Leaf proteome of the unstressed Brassica napus parental line MB1942 [1-331 of 663]

Leaves were taken from young oilseed rape plants of the line MB1942, grown in half-strength Hoagland solution without added salt. MB1942 is the second parent of a hybrid that tolerates salt better than either parent.

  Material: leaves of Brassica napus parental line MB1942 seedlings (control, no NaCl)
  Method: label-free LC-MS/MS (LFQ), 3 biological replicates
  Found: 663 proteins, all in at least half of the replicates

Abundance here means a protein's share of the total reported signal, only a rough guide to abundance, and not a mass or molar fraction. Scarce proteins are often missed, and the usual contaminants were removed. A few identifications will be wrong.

| gene or accession | description | amount (ppm) | seen in |
| --- | --- | --- | --- |
| D1L8M3 | ATP synthase subunit alpha(EC 3.6.3.14) | 67000 | 3/3 |
| A0A075M5B7 | Ribulose bisphosphate carboxylase small chain 1B(RuBisCO small subunit 1B) (EC 4.1.1.39) | 67000 | 3/3 |
| A0A078IAV5 | Oxygen-evolving enhancer protein 3-2 | 62000 | 3/3 |
| A0A078JPL9 | Glyceraldehyde-3-phosphate dehydrogenase GAPB(EC 1.2.1.13) | 39000 | 3/3 |
| A0A078D229 | Oxygen-evolving enhancer protein 1-1 | 38000 | 3/3 |
| A0A078FY57 | Cytochrome b6-f complex iron-sulfur subunit(EC 1.10.9.1) | 29000 | 3/3 |
| A0A078G944 | Photosystem I reaction center subunit II-1 | 26000 | 3/3 |
| A0A078I6L6 | ATP synthase subunit beta-3(EC 3.6.3.14) | 23000 | 3/3 |
| A0A078FAG6 | Peptidyl-prolyl cis-trans isomerase CYP20-3 | 23000 | 3/3 |
| A0A078GN07 | Glyceraldehyde-3-phosphate dehydrogenase GAPA2(EC 1.2.1.13) | 22000 | 3/3 |
| A0A078HM70 | ATP synthase subunit beta(EC 3.6.3.14) | 22000 | 3/3 |
| A0A078DV80 | Ribulose bisphosphate carboxylase/oxygenase activase | 21000 | 3/3 |
| A0A078HH45 | Phosphoglycolate phosphatase 1B(EC 3.1.3.18) | 21000 | 3/3 |
| A0A078HXC0 | Ferredoxin-dependent glutamate synthase 1 (EC 1.4.7.1) | 17000 | 3/3 |
| A0A078E310 | Chloroplast stem-loop binding protein of 41 kDa b | 17000 | 3/3 |
| Q42386 | Protein COLD-REGULATED 15B | 16000 | 3/3 |
| A0A078H6F7 | Eukaryotic translation initiation factor 3 subunit I (eIF3i) | 15000 | 3/3 |
| A0A078GTU7 | Thioredoxin superfamily protein | 15000 | 3/3 |
| D1L8Q5 | Cytochrome b559 subunit alpha | 14000 | 3/3 |
| A0A078GBR6 | Cytochrome b6-f complex iron-sulfur subunit | 12000 | 3/3 |
| Q71SX0 | Ribulose bisphosphate carboxylase large chain (RuBisCO large subunit) (EC 4.1.1.39) | 11000 | 3/3 |
| V9M3R3 | Glutamine synthetase cytosolic isozyme 1-4 (EC 6.3.1.2) | 10000 | 3/3 |
| A0A078DQX4 | ATP synthase gamma chain 1(F-ATPase gamma subunit 1) | 9300 | 3/3 |
| A0A078EN13 | Superoxide dismutase | 9300 | 3/3 |
| A0A078HQX2 | Uridylyltransferase-like protein | 8400 | 3/3 |
| A0A078HBB1 | Chlorophyll a-b binding protein | 8100 | 3/3 |
| A0A075M9F1 | Ribule bisphphate carboxylase small chain | 8000 | 3/3 |
| A0A078HR87 | Photosystem I reaction center subunit PSI-N, chloroplast, putative / PSI-N, putative (PSAN) | 7700 | 3/3 |
| D1L8U0 | Photosystem I iron-sulfur center (EC 1.97.1.12) | 7200 | 3/3 |
| A0A078EKV8 | Probable lactoylglutathione lyase | 6200 | 3/3 |
| A0A078CNC7 | Chlorophyll a-b binding protein | 5700 | 3/3 |
| A0A078EZW2 | Ribulose bisphosphate carboxylase/oxygenase activase | 5600 | 3/3 |
| A0A078DJ04 | Chloroplast stem-loop binding protein of 41 kDa a | 5500 | 3/3 |
| A0A078GPA8 | Photosystem I reaction center subunit III(PSI-F) | 5200 | 3/3 |
| A0A078GUA1 | Thiamine thiazole synthase | 5200 | 3/3 |
| Q9M462 | Glucose-1-phosphate adenylyltransferase small subunit, chloroplastic | 4900 | 3/3 |
| A0A078JMY8 | 1-Cys peroxiredoxin PER1 (EC 1.11.1.15) | 4900 | 3/3 |
| A0A078HC82 | Monodehydroascorbate reductase (EC 1.6.5.4) | 4800 | 3/3 |
| A0A078DER5 | Chlorophyll a-b binding protein CP26 | 4500 | 3/3 |
| A0A078DNG8 | Chlorophyll a-b binding protein CP26 | 4200 | 3/3 |
| A0A078D269 | Bifunctional inhibitor/lipid-transfer protein/seed storage 2S albumin superfamily protein | 4000 | 3/3 |
| Q6YSN4 | ATP synthase subunit alpha | 3900 | 3/3 |
| A0A078I8Z6 | Chlorophyll a-b binding protein 4(LHCI type III CAB-4) | 3800 | 3/3 |
| A0A078ICG7 | Thioredoxin superfamily protein | 3800 | 3/3 |
| A0A078FV38 | Chlorophyll a-b binding protein 3 | 3800 | 2/3 |
| A0A078J5B2 | Thioredoxin M2(AtTrxm2) | 3600 | 3/3 |
| A0A078EAG1 | Alpha-glucan phosphorylase 2 | 3500 | 3/3 |
| A0A078EL46 | CDP-diacylglycerol--inositol 3-phosphatidyltransferase 1 | 3500 | 3/3 |
| A0A078HY18 | Ferredoxin--NADP reductase, leaf isozyme 2(EC 1.18.1.2) | 3400 | 3/3 |
| A0A078E9N5 | ATP-dependent zinc metalloprotease FTSH 5 | 3400 | 3/3 |
| A0A078HPN8 | Glutathione S-transferase DHAR1(EC 2.5.1.18) | 3400 | 3/3 |
| Q9XFW3 | Malate dehydrogenase 2, glyoxysomal | 3200 | 3/3 |
| D1L8Q1 | Cytochrome f | 3100 | 3/3 |
| A0A078EKN6 | Glutamine synthetase cytosolic isozyme 1-1 | 3000 | 3/3 |
| A0A078IDN6 | Peptidyl-prolyl cis-trans isomerase CYP19-1 (EC 5.2.1.8) | 3000 | 3/3 |
| A0A078DIH4 | Elongation factor 1-alpha | 3000 | 3/3 |
| A0A078EYK8 | 50S ribosomal protein L5 | 2900 | 3/3 |
| D1L8P4 | ATP synthase epsilon chain | 2700 | 3/3 |
| A0A078EJB3 |  | 2700 | 3/3 |
| A0A078JLI7 | Photosystem I reaction center subunit VI-2(PSI-H1) | 2700 | 3/3 |
| A0A078CY27 | SMAD/FHA domain-containing protein | 2600 | 2/3 |
| A0A078DB19 | 50S ribosomal protein L12-1 | 2500 | 3/3 |
| A0A078G9N9 | Chloroplast thylakoid lumen protein | 2500 | 3/3 |
| A0A078G525 | Ribulose bisphosphate carboxylase/oxygenase activase | 2400 | 3/3 |
| A0A078CFR4 | 2-Cys peroxiredoxin BAS1-like | 2400 | 2/3 |
| A0A078HL04 | Peptidyl-prolyl cis-trans isomerase (EC 5.2.1.8) | 2400 | 3/3 |
| A0A078IYV7 | V-type proton ATPase subunit B3 | 2400 | 3/3 |
| A0A078DWY1 | 50S ribosomal protein L11 | 2400 | 3/3 |
| A0A078GLA7 | Protein MET1 | 2300 | 3/3 |
| A0A078FC13 | Tyrosine transaminase family protein | 2300 | 3/3 |
| A0A078J7N7 | Elongation factor 1-delta 1 (EF-1-delta 1) | 2300 | 3/3 |
| A0A078J638 | Aminotransferase like protein | 2300 | 3/3 |
| D1L8M4 | ATP synthase subunit b | 2100 | 3/3 |
| A0A078JF18 | Uncharacterized protein At2g37660 | 2000 | 3/3 |
| Q9ZP29 | Fructose-1,6-bisphosphatase | 2000 | 3/3 |
| A0A078HH70 | Disease resistance protein (CC-NBS-LRR class) family | 2000 | 3/3 |
| A0A078G6Z6 | 50S ribosomal protein L2 | 2000 | 3/3 |
| A0A078EE37 | Thylakoid soluble phosphoprotein | 1800 | 3/3 |
| A0A078G0R3 | Ferredoxin--NADP reductase, leaf isozyme 1(EC 1.18.1.2) | 1800 | 3/3 |
| A0A078ISK0 | F9L1.8 protein | 1800 | 3/3 |
| A0A078J602 | Thylakoid soluble phosphoprotein | 1700 | 3/3 |
| A0A078FFZ8 | Fructose-bisphosphate aldolase 8, cytosolic(EC 4.1.2.13) | 1700 | 3/3 |
| A0A078BTF3 | Lipoxygenase 2 | 1700 | 3/3 |
| A0A078IA62 | Mediator of RNA polymerase II transcription subunit 37f (Heat shock 70 kDa protein 12) | 1600 | 3/3 |
| A0A078JZC4 | Myrosinase 1 | 1600 | 3/3 |
| A0A078HDR3 | Translationally-controlled tumor protein 1 (TCTP1) | 1600 | 3/3 |
| A0A078EXW3 | Pyruvate dehydrogenase E1 component subunit beta-1 | 1600 | 3/3 |
| A0A078DL01 | Photosystem II repair protein PSB27-H1 | 1500 | 3/3 |
| A0A078D4R9 | Glutathione S-transferase U6 | 1500 | 3/3 |
| Q9S9G0 | Glutamine synthetase cytosolic isozyme 1-3 (GS1) (EC 6.3.1.2) | 1500 | 3/3 |
| A0A078EH61 | Elongation factor Tu | 1500 | 2/3 |
| A0A078IFV3 | 10 kDa chaperonin 2 | 1500 | 3/3 |
| A0A078H7Q2 | 3-ketoacyl-acyl carrier protein synthase I | 1400 | 3/3 |
| A0A078IL52 | 40S ribosomal protein Sa-1 (Laminin receptor homolog) (p40) | 1400 | 3/3 |
| A0A078FVK7 | Valine--tRNA ligase 2 (EC 6.1.1.9) | 1400 | 3/3 |
| A0A078FUJ1 | Probable plastid-lipid-associated protein 1 | 1400 | 3/3 |
| D1L8U3 | NAD(P)H-quinone oxidoreductase subunit I(EC 1.6.5.-) | 1400 | 2/3 |
| A0A078HZT2 | Glutamate--glyoxylate aminotransferase 2 | 1400 | 3/3 |
| A0A078DDS9 | Succinate-semialdehyde dehydrogenase | 1400 | 2/3 |
| A0A078HZT1 | Mitochondrial dicarboxylate/tricarboxylate transporter DTC | 1400 | 3/3 |
| A0A078C8P7 | Thioredoxin-like protein | 1400 | 3/3 |
| A0A078IDR1 | Uncharacterized protein At4g13200 | 1300 | 3/3 |
| A0A078DKW5 | NAD(P)-linked oxidoreductase superfamily protein | 1300 | 3/3 |
| A0A078FDP4 | Glucose-6-phosphate isomerase 1(GPI 1) (EC 5.3.1.9) | 1300 | 3/3 |
| A0A078H0T9 | Cysteine synthase | 1300 | 3/3 |
| A0A078FWX6 | Chlorophyll a-b binding protein | 1300 | 3/3 |
| A0A078DC67 | Chaperone protein ClpC1 | 1200 | 3/3 |
| A0A078IV21 | Wall-associated receptor kinase-like 5 (EC 2.7.11.-) | 1200 | 3/3 |
| O48563 | Probable mediator of RNA polymerase II transcription subunit 37e | 1200 | 3/3 |
| A0A078EBY3 | Putative receptor-interacting protein | 1200 | 3/3 |
| A0A078CGH1 | Asparagine--tRNA ligase | 1200 | 3/3 |
| A0A078HLB8 | Plastid transcriptionally active 17 | 1200 | 3/3 |
| A0A078JGT8 | Phosphoglucomutase(PGM) (EC 5.4.2.2) | 1200 | 3/3 |
| A0A078FXM1 | Cysteine synthase/chromoplastic (EC 2.5.1.47) | 1200 | 3/3 |
| A0A078F2K9 | Rhodanese-like domain-containing protein 4 | 1200 | 3/3 |
| A0A078FC93 | Eukaryotic initiation factor 4A-1 (EC 3.6.4.13) | 1200 | 3/3 |
| A0A078DI11 | 26S proteasome regulatory subunit 8 homolog A | 1200 | 3/3 |
| A0A078EU32 | NAD(P)-linked oxidoreductase superfamily protein | 1100 | 3/3 |
| A0A078I3N7 | Chlorophyll a-b binding protein CP29.2 | 1100 | 3/3 |
| A0A078CQE5 | Lipoxygenase 2 | 1100 | 2/3 |
| A0A078H0W7 | ATP-dependent Clp protease proteolytic subunit-related protein 3 | 1100 | 3/3 |
| A0A078GYR5 | 50S ribosomal protein L9(CL9) | 1100 | 3/3 |
| A0A078D416 | Protein plastid transcriptionally active 16 | 1100 | 3/3 |
| A0A078IA67 | 40S ribosomal protein S5-1 | 1000 | 3/3 |
| A0A078IPH5 | 20 kDa chaperonin (Ch-CPN10) | 1000 | 3/3 |
| A0A078HP93 | Putative alpha-xylosidase 2 (EC 3.2.1.177) | 1000 | 3/3 |
| A0A078HCR0 | Oleosin-B3-like protein | 1000 | 3/3 |
| A0A078E5D5 | Receptor for activated C kinase 1B | 1000 | 3/3 |
| A0A078DXA3 | Ribosome-recycling factor, chloroplastic | 990 | 3/3 |
| A0A078G9S1 | Thylakoid lumenal 19 kDa protein(P19) | 990 | 3/3 |
| A0A078HH74 | Ferredoxin--nitrite reductase(NiR) (EC 1.7.7.1) | 980 | 3/3 |
| A0A078GZ50 | Peptidyl-prolyl cis-trans isomerase FKBP16-3(EC 5.2.1.8) | 980 | 3/3 |
| A0A078HUC7 | Glutamate--glyoxylate aminotransferase 1(EC 2.6.1.4) | 970 | 3/3 |
| A0A078IGE2 | Elongation factor Tu(EF-Tu) | 960 | 3/3 |
| A0A078CTN4 | Photosynthetic NDH subunit of lumenal location 5 | 960 | 3/3 |
| A0A078C0M4 | Leucine aminopeptidase 2 | 960 | 3/3 |
| A0A078I302 | Thylakoid lumen 18.3 kDa protein | 930 | 3/3 |
| A0A078I296 | Photosystem I chlorophyll a/b-binding protein 2 | 920 | 3/3 |
| A0A078J6J2 | Fructose-1,6-bisphosphatase | 920 | 3/3 |
| A0A078H3X2 | Sucrose-6F-phosphate phosphohydrolase 2 | 920 | 3/3 |
| A0A078C3P2 | ADP,ATP carrier protein 2 | 910 | 3/3 |
| A0A078J4F3 | Photosystem I chlorophyll a/b-binding protein 3-1 | 880 | 3/3 |
| A0A078BV89 | Serine carboxypeptidase-like 29 | 870 | 3/3 |
| A0A078GMM8 | 40S ribosomal protein S10-1 | 860 | 2/3 |
| Q85WB7 | Glutamate-1-semialdehyde 2,1-aminomutase, chloroplastic | 850 | 3/3 |
| A0A078IQZ7 | 60S ribosomal protein L31-3 | 850 | 2/3 |
| A0A078J4C5 | Aldehyde dehydrogenase 2B7 | 840 | 3/3 |
| R4HEW0 | Epithiospecifier protein | 830 | 3/3 |
| A0A078I782 | 50S ribosomal protein L12-2(CL12-B) | 820 | 3/3 |
| A0A078JYL0 | 50S ribosomal protein L6(Protein EMBRYO DEFECTIVE 2394) | 820 | 3/3 |
| A0A078GR87 | Peroxiredoxin IIF | 770 | 3/3 |
| A0A078CYV6 | (3R)-hydroxymyristoyl-[acyl carrier protein] dehydratase-like protein | 740 | 3/3 |
| A0A078E618 | Glycerate dehydrogenase HPR | 740 | 3/3 |
| A0A078IZK1 | Ferredoxin-2(AtFd2) | 740 | 2/3 |
| P93063 | GDSL esterase/lipase | 740 | 3/3 |
| A0A078IKT4 | NAD(P)H-quinone oxidoreductase subunit M | 730 | 3/3 |
| A0A078C236 | Germin-like protein subfamily 3 member 3 | 730 | 3/3 |
| P29102 | 3-isopropylmalate dehydrogenase, chloroplastic | 720 | 3/3 |
| A0A078HBD2 | Nucleoid-associated protein At2g24020(Suppressor of tic40 protein 2) | 720 | 3/3 |
| A0A078EDU3 |  | 720 | 2/3 |
| A0A078BZ09 | Serine carboxypeptidase-like 35 | 720 | 3/3 |
| A0A078G9V3 | Chloroplastic lipocalin | 710 | 3/3 |
| A0A078JEX0 | Alanine:glyoxylate aminotransferase 2 | 700 | 3/3 |
| Q84JA9 | Isocitrate dehydrogenase | 700 | 3/3 |
| A0A078E141 | L-ascorbate peroxidase 1 | 690 | 3/3 |
| A0A078JIF1 | Chaperone protein dnaJ 3 | 680 | 2/3 |
| A0A078CX41 | DEAD-box ATP-dependent RNA helicase 3 | 680 | 3/3 |
| A0A078GP33 | Chaperone protein ClpB3(ATP-dependent Clp protease ATP-binding subunit ClpB homolog 3) | 670 | 3/3 |
| A0A078JEK3 | SOUL heme-binding family protein | 670 | 3/3 |
| A0A078IFG6 | ATP synthase subunit delta | 670 | 3/3 |
| A0A078IH32 | LL-diaminopimelate aminotransferase | 670 | 3/3 |
| A0A078HJV7 | Formate--tetrahydrofolate ligase (EC 6.3.4.3) | 630 | 2/3 |
| A0A078JS81 | Dimethylallyl, adenosine tRNA methylthiotransferase | 630 | 3/3 |
| A0A078FEB8 | Uncharacterized protein At5g02240 | 630 | 3/3 |
| A0A078FEH0 | Probable alpha-amylase 2 (EC 3.2.1.1) | 620 | 3/3 |
| A0A078JSD2 | Photosystem I subunit l | 620 | 3/3 |
| A0A078FRM0 | Mutated 3-ketoacyl-CoA thiolase | 620 | 3/3 |
| A0A078HT82 | Adenylate kinase family protein | 600 | 3/3 |
| A0A078EBE4 | Thylakoid lumenal protein TL20.3 | 590 | 3/3 |
| A0A078IX60 | Endoribonuclease L-PSP family protein | 580 | 3/3 |
| A0A078DAB3 | GDP-mannose 3,5-epimerase GDP-Man 3,5-epimerase | 580 | 3/3 |
| A0A078CQZ8 | Plastid-lipid-associated protein 6 | 580 | 3/3 |
| A0A078FJM7 | Eukaryotic aspartyl protease family protein(Nucleoid DNA-binding-like protein) | 580 | 3/3 |
| A0A078DGS9 | EP1-like glycoprotein 2 | 580 | 3/3 |
| A0A078IJU5 | Serine hydroxymethyltransferase 1 (EC 2.1.2.1) | 570 | 3/3 |
| A0A078J0K8 | Calvin cycle protein CP12-1(CP12 domain-containing protein 1) | 570 | 3/3 |
| A0A078GEC9 | Presequence protease 1 | 560 | 3/3 |
| A0A078HFK7 | L-ascorbate peroxidase S (EC 1.11.1.11) | 540 | 3/3 |
| A0A078EIW9 | 2-Cys peroxiredoxin BAS1 | 540 | 2/3 |
| A0A078EPB1 | Triosephosphate isomerase | 530 | 2/3 |
| A0A078FRZ0 | Dihydrolipoamide succinyltransferase | 520 | 3/3 |
| A0A078CSV9 | Eukaryotic aspartyl protease family protein | 520 | 3/3 |
| A0A078HQA4 | Outer envelope pore protein 16-1 | 510 | 2/3 |
| A0A078CIE5 | Chlorophyll a-b binding protein CP29.3 | 510 | 3/3 |
| A0A078BXJ1 | Probable glucan endo-1,3-beta-glucosidase BG3 (EC 3.2.1.39) | 500 | 3/3 |
| A0A078I4Y4 | Tubulin alpha-3 chain | 500 | 3/3 |
| A0A078HVT7 | Prohibitin-3(Atphb3) | 500 | 3/3 |
| Q39336 | Small ribosomal subunit protein RACK1 | 500 | 3/3 |
| H6VMY8 | 2-methyl-6-phytyl-1,4-hydroquinone methyltransferase(EC 2.1.1.295) | 480 | 2/3 |
| A0A078I5L3 | N-acetyl-gamma-glutamyl-phosphate reductase | 480 | 3/3 |
| A0A078FAA0 | Oxygen-evolving enhancer protein 2-1(OEE2) | 480 | 2/3 |
| D1L8S4 | 50S ribosomal protein L14 | 470 | 3/3 |
| A0A078IB90 | Adenylate kinase 1 | 470 | 3/3 |
| A0A078CDB5 |  | 470 | 3/3 |
| A0A078CMG6 | Phosphoglucan phosphatase DSP4 | 460 | 3/3 |
| A0A078FU45 | Fructose-bisphosphate aldolase (EC 4.1.2.13) | 460 | 2/3 |
| I7D138 | Diaminopimelate decarboxylase (DAPDC 2) (EC 4.1.1.20) | 460 | 3/3 |
| A0A078I043 | Geranylgeranyl diphosphate reductase(EC 1.3.1.83) | 440 | 3/3 |
| Q96540 | Ferritin-1, chloroplastic | 430 | 3/3 |
| A0A078JA26 | Acid phosphatase-like protein | 430 | 3/3 |
| A0A078IG58 | Transketolase-2 | 430 | 2/3 |
| A0A078FUA5 | 20 kDa chaperonin | 430 | 3/3 |
| A0A078FU78 | Protein PROTON GRADIENT REGULATION 5 | 430 | 3/3 |
| A0A078GF67 | Calvin cycle protein CP12-2(CP12 domain-containing protein 2) | 420 | 3/3 |
| A0A078F0K7 | Oxygen-evolving enhancer protein 2-1 | 420 | 2/3 |
| A0A078CPW9 | 60S ribosomal protein L30-2 | 420 | 3/3 |
| A0A078IK98 | Serine hydroxymethyltransferase 4 (EC 2.1.2.1) | 410 | 3/3 |
| A0A078FU03 | Peroxiredoxin-2B (EC 1.11.1.15) | 410 | 3/3 |
| A0A078G5R0 | Aldehyde dehydrogenase 11A3 | 410 | 3/3 |
| A0A078FWM7 | T-complex protein 1 subunit gamma (TCP-1-gamma) | 400 | 2/3 |
| A0A078FPF3 | Photosystem II 22 kDa protein(CP22) | 400 | 3/3 |
| A0A078FYK6 | (rape) hypothetical protein | 400 | 2/3 |
| A0A078FDA9 | Selenium-binding protein 1 | 400 | 3/3 |
| A0A078FIZ0 | Alcohol dehydrogenase class-3 (EC 1.1.1.1) | 400 | 3/3 |
| A0A078J8R8 | At3g47520 protein | 390 | 3/3 |
| A0A078DM31 | ATP-dependent Clp protease proteolytic subunit 5 | 390 | 3/3 |
| A0A078I3L6 | Isopropyl malate isomerase large subunit 1 | 390 | 2/3 |
| A0A078H525 | Coproporphyrinogen-III oxidase 1 | 390 | 3/3 |
| A0A078ENN8 | Putative uncharacterized | 380 | 3/3 |
| A0A078BZH8 | CBS domain-containing protein CBSX3 | 380 | 3/3 |
| A0A078DB31 | Protease Do-like 1 | 370 | 3/3 |
| A0A078IVS9 | Probable fructokinase-6(EC 2.7.1.4) | 370 | 3/3 |
| A0A078JR49 | Cytochrome c oxidase subunit 5b-1 | 370 | 2/3 |
| A0A078GKV6 | Probable cysteine protease RD21B | 370 | 3/3 |
| A0A078H9L4 | Cysteine protease RD19A (EC 3.4.22.-) | 360 | 2/3 |
| A0A078JKV3 | Elongation factor family protein | 360 | 3/3 |
| A0A078JE23 | Chaperone protein ClpC2(EC 3.6.1.3) | 360 | 3/3 |
| A0A078GDF5 | Protein LATE FLOWERING | 350 | 2/3 |
| A0A078FS01 | Triosephosphate isomerase | 350 | 3/3 |
| Q2EGT6 | Glutathione S-transferase U20 (AtGSTU20) (EC 2.5.1.18) | 340 | 3/3 |
| A0A078C4S3 | 40S ribosomal protein S4-1 | 340 | 3/3 |
| A0A078F5X4 | Formate dehydrogenase (FDH) (EC 1.17.1.9) | 340 | 3/3 |
| Q42624 | Glutamine synthetase, chloroplastic | 330 | 2/3 |
| A0A078F2S1 | 5'-adenylylsulfate reductase 2 | 330 | 3/3 |
| A0A078DVT2 | Chaperonin CPN60 | 330 | 3/3 |
| A0A078GPT4 | Desiccation-related protein | 330 | 3/3 |
| A0A078IVX8 | 60S acidic ribosomal protein P0-2 | 330 | 3/3 |
| A0A078D3X6 | Protein THYLAKOID FORMATION 1, | 320 | 2/3 |
| A0A078CU15 | 40S ribosomal protein S9-1 | 320 | 3/3 |
| A0A078H0D9 | Aminomethyltransferase(EC 2.1.2.10) | 320 | 2/3 |
| A0A078FVF7 | Beta-glucosidase, GBA2 type family protein | 320 | 2/3 |
| A0A078EBJ7 | Protein DJ-1 homolog A | 310 | 2/3 |
| A0A078IIX1 | Alpha/beta-Hydrolases superfamily protein | 310 | 3/3 |
| A0A078C4B3 | Bifunctional L-3-cyanoalanine synthase/cysteine synthase C1 | 300 | 3/3 |
| A0A078EAC4 | Eukaryotic aspartyl protease family protein | 300 | 3/3 |
| A0A078CIY2 | 60S acidic ribosomal protein family | 300 | 3/3 |
| A0A078GBZ3 | At4g15810 (Heat shock factor binding protein) | 300 | 2/3 |
| A0A078GCX3 | Dihydrolipoamide acetyltransferase component of pyruvate dehydrogenase complex | 300 | 2/3 |
| A0A078EZ90 | Hydroxypyruvate reductase | 300 | 3/3 |
| A0A078JK48 | Alpha-glucan water dikinase 1(EC 2.7.9.4) | 300 | 2/3 |
| A0A078F2K8 | Photosystem II protein D1 (EC 1.10.3.9) | 300 | 3/3 |
| A0A078J0C0 | Thylakoid lumenal 15 kDa protein 1 | 300 | 3/3 |
| A0A078IAH0 | Obg-like ATPase 1 (Ribosome-binding ATPase YchF) | 290 | 3/3 |
| A0A078GVC1 | Citrate synthase 4(EC 2.3.3.16) | 290 | 3/3 |
| A0A078EXH0 | Cysteine proteinase RD21A | 290 | 3/3 |
| A0A078DEX3 | 60S ribosomal protein L9-1 | 290 | 3/3 |
| A0A078IUF6 | 4-hydroxy-3-methylbut-2-en-1-yl diphosphate synthase (EC 1.17.7.1) | 280 | 3/3 |
| A0A078GW61 | 1,2-dihydroxy-3-keto-5-methylthiopentene dioxygenase (EC 1.13.11.54) | 280 | 3/3 |
| A0A078GEI3 | ATP synthase subunit gamma(F-ATPase gamma subunit) | 280 | 3/3 |
| A0A078ISB0 | Phosphoglycerate kinase 1(EC 2.7.2.3) | 270 | 2/3 |
| A0A078HHK9 | Aldehyde dehydrogenase 6B2 | 270 | 3/3 |
| A0A078HZN2 | 3-isopropylmalate dehydratase small subunit 3 (EC 4.2.1.33) | 270 | 3/3 |
| A0A078JMH6 | NAD(P)-binding Rossmann-fold superfamily protein | 270 | 3/3 |
| A0A078H9V9 | Pyruvate dehydrogenase E1 component subunit alpha-1 | 260 | 3/3 |
| A0A078GRS2 | Ribosomal protein L5 | 260 | 3/3 |
| A0A078FRY4 | NAD(P)-binding Rossmann-fold superfamily protein | 260 | 3/3 |
| A0A078FKV1 | Purple acid phosphatase 4 (EC 3.1.3.2) | 260 | 3/3 |
| A0A078EB29 | Methylenetetrahydrofolate reductase | 260 | 3/3 |
| A0A078JAA1 | Calcium sensing receptor | 260 | 3/3 |
| A0A078HY95 | Protein SUPPRESSOR OF QUENCHING 1(EC 3.1.3.-) | 260 | 3/3 |
| A0A078JZQ5 | Starch synthase 2 (AtSS2) (EC 2.4.1.21) | 260 | 3/3 |
| A0A078FUV8 | Malate dehydrogenase 1 (EC 1.1.1.37) | 260 | 3/3 |
| A0A078F3L6 | Glycosyl hydrolase family protein | 260 | 3/3 |
| A0A078I219 | UDP-glucose pyrophosphorylase 2 | 260 | 3/3 |
| A0A078FZ01 | 40S ribosomal protein S17-2 | 260 | 3/3 |
| A0A078HES6 | Alpha-L-arabinofuranosidase 1 | 250 | 2/3 |
| A0A078FM50 | Signal recognition particle 54 kDa protein | 250 | 2/3 |
| A0A078GM99 | UDP-arabinopyranose mutase 2 (EC 5.4.99.30) | 250 | 3/3 |
| A0A078C8R1 | Glutathione reductase | 250 | 3/3 |
| A0A078FPW0 | Thylakoid lumenal 17.4 kDa protein(P17.4) | 250 | 3/3 |
| A0A078FF90 | ATP-dependent zinc metalloprotease FTSH 2(AtFTSH2) (EC 3.4.24.-) (Protein VARIEGATED 2) | 240 | 3/3 |
| A0A078HI48 | Thioredoxin M1(AtTrxm1) | 240 | 3/3 |
| A0A078JI07 | Phosphomethylethanolamine N-methyltransferase (EC 2.1.1.-) | 240 | 3/3 |
| A0A078GH13 | 40S ribosomal protein S3-2 | 240 | 3/3 |
| A0A078FHJ5 | Divinyl chlorophyllide a 8-vinyl-reductase(EC 1.3.1.75) | 240 | 3/3 |
| A0A078J0B8 | At5g37510 protein (NADH-ubiquinone dehydrogenase) | 240 | 3/3 |
| A0A078J330 | 1-deoxy-D-xylulose 5-phosphate reductoisomerase | 230 | 2/3 |
| A0A078HKX7 | Glutathione S-transferase U17(EC 2.5.1.18) | 230 | 3/3 |
| A0A078DKB8 | Transketolase-1 | 230 | 3/3 |
| A0A078E361 | 50S ribosomal protein L1 | 230 | 3/3 |
| A0A078GBY1 | Glutathione S-transferase F9 | 230 | 3/3 |
| A0A078CI95 | Fasciclin-like arabinogalactan protein 8 AtAGP8 | 230 | 3/3 |
| A0A078G325 | Rhodanese-like domain-containing protein 14 | 230 | 3/3 |
| A0A078IN04 | Proteasome subunit alpha type (EC 3.4.25.1) | 230 | 3/3 |
| A0A078HTM7 | Growth-regulating factor 6 | 230 | 3/3 |
| Q6YSJ8 | NADH dehydrogenase subunit 9 (Nad9) | 230 | 3/3 |
| A0A078EBD4 | 60S ribosomal protein L11-1 | 220 | 2/3 |
| A0A078G3T1 | Chlorophyll a-b binding protein 2.4 | 220 | 3/3 |
| A0A078GJX5 | Succinate--CoA ligase | 220 | 3/3 |
| A0A078FXI3 | 60S ribosomal protein L7-3 | 220 | 3/3 |
| A0A078D0F0 | Peptide methionine sulfoxide reductase B2 | 220 | 3/3 |
| A0A078DN57 | Pyruvate, phosphate dikinase 1 | 220 | 2/3 |
| A0A078JAW3 | Polyadenylate-binding protein 2 | 210 | 3/3 |
| A0A078H2Z2 | Thioredoxin H3 (AtTrxh3) (Thioredoxin 3) (AtTRX3) | 210 | 3/3 |
| A0A078I3I7 | Urease accessory protein G | 210 | 3/3 |
| A0A078D737 | Plastid-lipid-associated protein 6 | 210 | 2/3 |
| A0A078CMM3 | Monodehydroascorbate reductase 1 | 210 | 2/3 |
| A0A078CNZ6 | Probable alpha-mannosidase | 200 | 3/3 |
| A0A078H9K8 | Dihydrolipoyl dehydrogenase 2(ptLPD2) (EC 1.8.1.4) | 200 | 3/3 |
| A0A078GVZ3 | Tubulin alpha-6 chain | 200 | 2/3 |
| A0A078BXJ8 | Adenylosuccinate synthetase | 200 | 3/3 |
| A0A078H6F3 | BnaA10g12030D protein | 200 | 2/3 |
| A0A078G020 | Elongation factor 1-alpha 2 (eEF-1A2) | 200 | 3/3 |
| A0A078J5J7 | Cathepsin B-like protease 3 (EC 3.4.22.-) | 200 | 3/3 |
| A0A078I806 | Probable ATP synthase 24 kDa subunit | 200 | 3/3 |
| A0A078JPS1 | Photosystem I P700 chlorophyll a apoprotein A1 (EC 1.97.1.12) | 200 | 2/3 |
| A0A078I2J6 | 20 kDa chaperonin | 200 | 2/3 |
| A0A078HKL5 | Imidazole glycerol phosphate synthase hisHF(IGP synthase) | 190 | 3/3 |
| A0A078E457 | ATP synthase subunit d | 190 | 3/3 |
| A0A078J2V6 | Heat shock 70 kDa protein 10(Heat shock protein 70-10) | 190 | 3/3 |
| Q93Y50 | Acetyl Co-enzyme a carboxylase biotin carboxylase subunit | 180 | 3/3 |

Photosynthetic machinery dominates: ATP synthase, the RuBisCO small chain, oxygen-evolving enhancer proteins, cytochrome b6-f and photosystem I subunits. The chloroplast cold- and stress-protective protein COR15B also ranks highly, as does cytosolic glutamine synthetase.